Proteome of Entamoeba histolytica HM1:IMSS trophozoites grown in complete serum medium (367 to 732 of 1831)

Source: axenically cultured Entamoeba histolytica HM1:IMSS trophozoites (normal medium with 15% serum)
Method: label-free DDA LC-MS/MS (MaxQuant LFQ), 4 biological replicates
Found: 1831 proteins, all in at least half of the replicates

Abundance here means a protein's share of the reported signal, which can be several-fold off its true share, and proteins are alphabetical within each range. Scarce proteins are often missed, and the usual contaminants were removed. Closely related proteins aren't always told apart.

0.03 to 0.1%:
EHI_004370, Antigen
EHI_004760, Proteasome subunit alpha type-5
EHI_010530, Tubulin alpha chain
EHI_023300, TPR repeat protein
EHI_030070, Ribosomal protein S29, putative
EHI_036900, RNA helicase
EHI_052740, Dynamin-like protein
EHI_069560, Uncharacterized protein
EHI_078230, phenylalanine--tRNA ligase
EHI_100270, Calmodulin, putative
EHI_110690, Variant sh3 domain containing protein
EHI_126110, Small ribosomal subunit protein uS7
EHI_127340, Eukaryotic translation initiation factor 5B
EHI_133970, protein disulfide-isomerase
EHI_140540, 40S ribosomal protein S7
EHI_142210, Uncharacterized protein
EHI_146110, Uncharacterized protein
EHI_148050, Variant sh3 domain containing protein
EHI_156200, RNAseL inhibitor-like protein, putative
EHI_158150, LIM zinc finger domain containing protein
EHI_161940, LIM zinc finger domain containing protein
EHI_171280, Guanine nucleotide-binding protein subunit beta 2-like 1, putative
EHI_173480, Uncharacterized protein
EHI_177300, Rhodanese domain-containing protein
EHI_189410, Translation initiation factor beta propellor-like domain-containing protein
EHI_194600, Molybdenum cofactor sulfurase putative
EhRabC1, Rab family GTPase
Ehras1, small monomeric GTPase
HEXB, Beta-hexosaminidase subunit beta

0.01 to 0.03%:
adh112, Adhesin
C4M9S3
CL6EHI_010020, Calcium binding protein 2
CL6EHI_025100, G protein-coupled receptor 1
CL6EHI_088220, Beta2-COP
CL6EHI_093130, EhSec1
CL6EHI_148280, p21-activated kinase
CL6EHI_160900, EhVps45A
EHI_000130, Calmodulin, putative
EHI_000790, TLDc domain-containing protein
EHI_001070, LIM zinc finger domain containing protein
EHI_001100, VWFA domain-containing protein
EHI_001950, Heat shock protein 70 family
EHI_002130, phenylalanine--tRNA ligase
EHI_003930, I/LWEQ domain protein
EHI_004840, Bacterial transferase hexapeptide family protein
EHI_005970, C_GCAxxG_C_C family protein
EHI_006550, MIF4G domain-containing protein
EHI_006900, Ribulose-phosphate 3-epimerase
EHI_007350, NECAP PHear domain-containing protein
EHI_007930, Uncharacterized protein
EHI_007970, FG-GAP repeat-containing protein
EHI_008090, Uncharacterized protein
EHI_008620, 60S ribosomal protein L17, putative
EHI_008780, Actin, putative
EHI_009570, Gelsolin repeat protein, putative
EHI_009840, ABM domain-containing protein
EHI_010340, Papain family cysteine protease domain containing protein
EHI_010650, 60S ribosomal protein L7, putative
EHI_012280, Protein SEY1 homolog 1
EHI_012290, Ubiquitin carboxyl-terminal hydrolase
EHI_012340, Uncharacterized protein
EHI_012570, Toxin resistance protein, putative
EHI_012720, Purine nucleoside phosphorylase, putative
EHI_013040, Adaptor protein (AP) family protein
EHI_013180, Dynamin-1-like protein, putative
EHI_013650, small monomeric GTPase
EHI_014400, N-acetylmuraminidase
EHI_015300, CYRIA/CYRIB Rac1 binding domain-containing protein
EHI_015320, 60S ribosomal protein L37-A, putative
EHI_016350, HMG box domain-containing protein
EHI_020080, Uncharacterized protein
EHI_020350, Uncharacterized protein
EHI_021260, Villidin, putative
EHI_021270, Villidin, putative
EHI_021340, aspartyl aminopeptidase
EHI_022960, LIM zinc finger domain containing protein
EHI_023060, Thioredoxin, putative
EHI_023230, Histone H4
EHI_023360, Alpha-amylase family protein
EHI_023470, Oxysterol binding protein, putative
EHI_024350, VASt domain-containing protein
EHI_024420, dihydropyrimidinase
EHI_024530, Uncharacterized protein
EHI_024640, Leucine-rich repeat and death domain-containing protein 1
EHI_025370, Uncharacterized protein
EHI_025450, LIM zinc finger domain containing protein
EHI_026410, Small ribosomal subunit protein uS10
EHI_026440, RNA recognition motif domain containing protein
EHI_030170, Proteasome regulatory subunit, putative
EHI_030800, LIM zinc finger domain containing protein
EHI_030830, Calcium-transporting ATPase
EHI_033680, valine--tRNA ligase
EHI_035060, Fumarate hydratase class I, anaerobic, putative
EHI_035730, Uncharacterized protein
EHI_038880, WD repeat protein
EHI_039020, Actobindin, putative
EHI_039830, UDP-N-acetylglucosamine diphosphorylase
EHI_039860, Histidine acid phosphatase family protein
EHI_040420, PH domain-containing protein
EHI_041950, Vacuolar protein sorting 35, putative
EHI_042720, 60S ribosomal protein L35, putative
EHI_042900, Thioredoxin, putative
EHI_042930, 60S acidic ribosomal protein P1, putative
EHI_044370, GH15-like domain-containing protein
EHI_044740, UMP-CMP kinase, putative
EHI_044930, Eukaryotic translation initiation factor 4 gamma, putative
EHI_045310, PH domain containing protein
EHI_047750, Cytosolic Fe-S cluster assembly factor NUBP1 homolog
EHI_047760, ATP-binding cassette protein, putative
EHI_049680, Uncharacterized protein
EHI_050150, HEAT repeat domain containing protein
EHI_050570, Cysteine proteinase, putative
EHI_051730, uridine/cytidine kinase
EHI_052140, Proteasome subunit alpha type
EHI_053060, Protein kinase, putative
EHI_054260, Dolichol-phosphate mannosyltransferase subunit 1
EHI_054690, Metal dependent hydrolase, putative
EHI_055990, SH2-protein kinase domain containing protein
EHI_059670, Rab family GTPase
EHI_062980, Replication factor A protein 1, putative
EHI_064640, Uncharacterized protein
EHI_064680, Alpha-soluble NSF attachment protein, putative
EHI_065740, 60S ribosomal protein L30, putative
EHI_067090, Uncharacterized protein
EHI_067520, Large ribosomal subunit protein eL6
EHI_068090, Serine carboxypeptidase (S28) family protein
EHI_068170, Radical SAM domain protein
EHI_068200, 60S ribosomal protein L31, putative
EHI_068470, COP9 signalosome subunit, putative
EHI_069480, HEAT repeat domain containing protein
EHI_069950, C2 domain containing protein
EHI_070760, Ras guanine nucleotide exchange factor, putative
EHI_074110, Oxysterol binding protein, putative
EHI_079860, methionine--tRNA ligase
EHI_080880, Nucleoplasmin-like domain-containing protein
EHI_080890, 26S protease regulatory subunit 7, putative
EHI_081270, Prefoldin subunit 3
EHI_081290, VWFA domain-containing protein
EHI_081630, Uncharacterized protein
EHI_082080, Coronin
EHI_082530, acetyl-CoA carboxytransferase
EHI_082600, RNA helicase
EHI_083430, Adapter-related protein complex 3 (AP-3) subunit, putative
EHI_084950, Phosphoglucomutase/phosphomannomutase family protein
EHI_085050, ABM domain-containing protein
EHI_086030, Cytoskeletal protein Sojo
EHI_086080, Proteasome alpha subunit, putative
EHI_086230, Vacuolar ATP synthase subunit G
EHI_086530, Alkyl sulfatase, putative
EHI_087540, Phosphoribulokinase /uridine kinase family protein
EHI_091530, BAR/SH3 domain containing protein
EHI_092470, 60S ribosomal protein L40, putative
EHI_092600, V-type proton ATPase subunit C
EHI_093790, Dolichyl-diphosphooligosaccharide--protein glycosyltransferase subunit 1
EHI_093910, Histidine triad nucleotide-binding protein
EHI_093970, Peptidase C1A papain C-terminal domain-containing protein
EHI_095130, phosphatidylinositol 3-kinase
EHI_095180, Uncharacterized protein
EHI_095610, 60S ribosomal protein L16-B, putative
EHI_095820, ATP-binding cassette, putative
EHI_096340, Uncharacterized protein
EHI_096750, Alanine aminotransferase, putative
EHI_096790, VWFA domain-containing protein
EHI_097630, Phospholipase B-like
EHI_097930, MuT/nudix family protein
EHI_098340, Importin beta family protein 3
EHI_098360, Glycogen debranching enzyme, putative
EHI_098380, Orn/Arg/Lys decarboxylase, putative
EHI_098390, Uncharacterized protein
EHI_098420, Pyruvate kinase
EHI_099190, WD repeat protein
EHI_099790, 60S ribosomal protein L38, putative
EHI_100320, Multidrug resistance protein, putative
EHI_101280, Protein tyrosine kinase domain-containing protein
EHI_103300, Eukaryotic translation initiation factor 4C
EHI_103510, Ubiquitin-like, putative
EHI_103690, Soluble calcium-activated nucleotidase 1, putative
EHI_103810, Protein kinase, putative
EHI_104600, H/ACA ribonucleoprotein complex subunit 2
EHI_104950, Epsin-2, putative
EHI_106350, V-type proton ATPase subunit
EHI_106670, Calcineurin B subunit, putative
EHI_107050, CBM20 domain-containing protein
EHI_107210, NADP-dependent alcohol dehydrogenase, putative
EHI_110280, LIM zinc finger domain containing protein
EHI_110320, Protein phosphatase, putative
EHI_110420, tryptophan--tRNA ligase
EHI_110680, Tryptophanyl-tRNA synthetase
EHI_110750, Dipeptidyl peptidase 3
EHI_111020, Elongator complex protein 2
EHI_111610, Tryptophanase, putative
EHI_111990, CXXC-rich protein
EHI_112830, Nucleoplasmin-like domain-containing protein
EHI_112870, 3-ketoacyl-CoA synthase
EHI_114320, Phospholipase B-like
EHI_114350, Uncharacterized protein
EHI_117690, Selenoprotein F/M domain-containing protein
EHI_117850, Axoneme associated protein
EHI_117920, Pleckstrin homology (PH) domain containing protein
EHI_118260, Diaphanous protein, homolog 1, putative
EHI_118670, Skp1 protein, putative
EHI_118720, Serine-threonine kinase receptor-associated protein
EHI_118900, Vacuolar sorting protein VPS4, putative
EHI_119330, Serine protease inhibitor, putative
EHI_120630, Dedicator of cytokinesis protein
EHI_121880, Protein kinase domain containing protein
EHI_123280, Uncharacterized protein
EHI_124430, Zn-dependent peptidase, putative
EHI_124520, small monomeric GTPase
EHI_124560, AP-2 complex subunit mu, putative
EHI_124870, HEAT repeat domain containing protein
EHI_125300, Diaphanous protein, putative
EHI_125740, Oxidoreductase, putative
EHI_127020, arginine--tRNA ligase
EHI_127030, Peptidase C1A papain C-terminal domain-containing protein
EHI_127280, Aminoacyl-histidine dipeptidase, putative
EHI_131000, CYRIA/CYRIB Rac1 binding domain-containing protein
EHI_131160, Ras guanine nucleotide exchange factor glfB-like C-terminal domain-containing protein
EHI_131880, Acyl-coA synthetase, putative
EHI_134640, Acetyltransferase, putative
EHI_134660, TLDc domain-containing protein
EHI_134720, Ankyrin repeat protein, putative
EHI_134740, Iron-sulfur flavoprotein, putative
EHI_134830, NAD synthetase, putative
EHI_134960, S-phase kinase-associated protein 1A, putative
EHI_135090, Uncharacterized protein
EHI_135210, Vacular protein sorting 33A, putative
EHI_135740, Acyl-CoA synthetase, putative
EHI_137120, non-specific serine/threonine protein kinase
EHI_138080, GOLD domain-containing protein
EHI_138990, Rap-GAP domain-containing protein
EHI_139460, Nucleosome assembly protein, putative
EHI_140260, Copine, putative
EHI_140600, CCT-theta
EHI_140650, Putative transcription enhancer protein
EHI_141330, Uncharacterized protein
EHI_143100, Ras guanine nucleotide exchange factor, putative
EHI_147010, Long-chain-fatty-acid--CoA ligase, putative
EHI_147500, Serine/threonine-protein phosphatase
EHI_148040, proteasome endopeptidase complex
EHI_148170, Serine/threonine-protein phosphatase 2A 55 kDa regulatory subunit B
EHI_148870, WW domain-containing protein
EHI_148990, Heat shock protein 70, putative
EHI_151220, Ikappab kinase complex-associated protein
EHI_151260, DnaJ family protein
EHI_151360, Shwachman-Bodian-Diamond family protein
EHI_151380, Uncharacterized protein
EHI_152010, Elongator complex protein 3
EHI_152220, Peptidase C1A papain C-terminal domain-containing protein
EHI_152280, serine C-palmitoyltransferase
EHI_152310, Branched-chain amino acid aminotransferase, putative
EHI_152750, Eukaryotic peptide chain release factor subunit 1, putative
EHI_153160, Transmembrane protein
EHI_153480, Translation initiation factor 2 beta subunit, putative
EHI_154330, Calponin-homology (CH) domain-containing protein
EHI_155190, Ankyrin repeat protein, putative
EHI_155290, Actinin-like protein, putative
EHI_155450, T-complex protein 1 subunit epsilon
EHI_155530, Chromosome partition protein, putative
EHI_155720, TLDc domain-containing protein
EHI_157120, Kinase, PfkB family
EHI_158050, Hsc70-interacting protein, putative
EHI_158320, Peptidase T, putative
EHI_161040, Uncharacterized protein
EHI_162230, Alpha-1,3/1,6-mannosyltransferase ALG2
EHI_163540, B-keto acyl reductase, putative
EHI_164400, Ubiquitin-conjugating enzyme family protein
EHI_164460, Leucine-rich repeat containing protein
EHI_165070, Short chain dehydrogenase family protein
EHI_166030, Sulfotransferase
EHI_167290, Leucine rich repeat / protein phosphatase 2C domain containing protein
EHI_167700, Uncharacterized protein
EHI_167720, Proteasome subunit alpha type
EHI_169350, Nonpathogenic pore-forming peptide, putative
EHI_169700, cysteine--tRNA ligase
EHI_170060, Ubiquitin-like protein
EHI_174250, S-adenosylmethionine synthase
EHI_174670, Proteasome beta subunit, putative
EHI_175280, Thioredoxin domain-containing protein
EHI_176150, Ribose 5-phosphate isomerase, putative
EHI_177180, Uncharacterized protein
EHI_177190, Uncharacterized protein
EHI_177320, 26s proteasome subunit P45 family protein, putative
EHI_177400, ATPase ASNA1 homolog
EHI_178080, Alpha-actinin
EHI_178460, Nucleoplasmin-like domain-containing protein
EHI_178560, START domain-containing protein
EHI_179080, adenylyl-sulfate kinase
EHI_180020, histidine--tRNA ligase
EHI_180350, 26S protease regulatory subunit, putative
EHI_181190, Sulfotransferase
EHI_182550, Vacuolar ATP synthase subunit E, putative
EHI_182560, Vacuolar ATP synthase subunit E, putative
EHI_182600, Proteasome regulatory subunit, putative
EHI_182720, Dipeptidyl-peptidase, putative
EHI_182780, Ras GTPase-activating protein, putative
EHI_183900, SnoRNA binding protein, putative
EHI_185240, Long-chain-fatty-acid--CoA ligase, putative
EHI_185410, 26S protease regulatory subunit, putative
EHI_185560, oligopeptidase A
EHI_186720, 40S ribosomal protein S12
EHI_188220, WW domain-containing protein
EHI_188590, Long-chain-fatty-acid--CoA ligase, putative
EHI_188720, Uncharacterized protein
EHI_188760, MIB/HERC2 domain-containing protein
EHI_192100, Inosine triphosphate pyrophosphatase, putative
EHI_192140, Dilute domain-containing protein
EHI_192590, Beta-amylase
EHI_193090, RING-type domain-containing protein
EHI_194040, H/ACA ribonucleoprotein complex subunit
EHI_194240, Uncharacterized protein
EHI_194330, Autophagocytosis protein, putative
EHI_194570, 26S protease regulatory subunit, putative
EHI_194850, Uncharacterized protein
EHI_195140, Endoplasmic reticulum transmembrane protein
EHI_197550, Diaphanous protein, homolog 2, putative
EHI_197860, Heat shock protein 70, putative
EHI_198010, 19S cap proteasome S2 subunit
EHI_198330, small monomeric GTPase
EHI_198790, Alanine--tRNA ligase
EHI_199050, 2-(3-amino-3-carboxypropyl)histidine synthase subunit 1
EHI_199060, Prefoldin subunit
EHI_199120, Serine/threonine-protein phosphatase
EHI_199950, Vacuolar protein sorting-associated protein 51 homolog
EHI_200070, Eukaryotic translation initiation factor 2A
EHI_200560, J domain-containing protein
EHI_200840, Signal recognition particle receptor alpha subunit, putative
EHI_201200, Leukocyte-endothelial cell adhesion molecule 3, putative
EhPSAT, phosphoserine transaminase
EhRAB11A, EhRab11A protein
EhRab11C, Small GTPase Rab11C
EhRab5, Rab family GTPase
EhRAB7D, Ras-related protein Rab-7b
EhRAB7E, Ras-related protein Rab-7b
EhRabC6, Rab family GTPase
EhRabF5, Rab family GTPase
EhRabK1, Rab family GTPase
EhRabX17, Rab family GTPase
EhSAT, serine O-acetyltransferase
EhVPS26, Vacuolar protein sorting 26
hgl3, Galactose-specific adhesin 170kD subunit
HXK2, Phosphotransferase
ICP1, Amoebiasin-1
lgl2, Galactose-specific adhesin light subunit
metg, Methionine gamma-lyase
PEPCK3, PPi-type phosphoenolpyruvate carboxykinase 3
PPi-PFK, ATP-dependent 6-phosphofructokinase
Q1EPZ5, EhSyntaxin I
Q1EQ03, EhSyntaxin B
Q1EQ15, Mu subunit isoform a
Q1EQ22, AP-2 complex subunit alpha
Q1EQ29, Coatomer subunit beta'
Q1EQ31, Alpha1-COP
Q1EQ33, Coatomer subunit delta
Q1EQ36, Coatomer subunit gamma
Q1EQ40, EhEmp24D
Q1EQ41, EhEmp24C
Q1EQ52, EhSec13
Q5MAR2, Aldose 1-epimerase
Q6SCK6, Mitogen-activated protein kinase
Q8WQH7, non-specific serine/threonine protein kinase
RACC, Rho-related protein racC
RHO1, Ras-like GTP-binding protein RHO1
SRP54, Signal recognition particle subunit SRP54
URE3-BP, URE3-BP sequence specific DNA binding protein
vsp, Vacuolar protein sorting-associated protein 29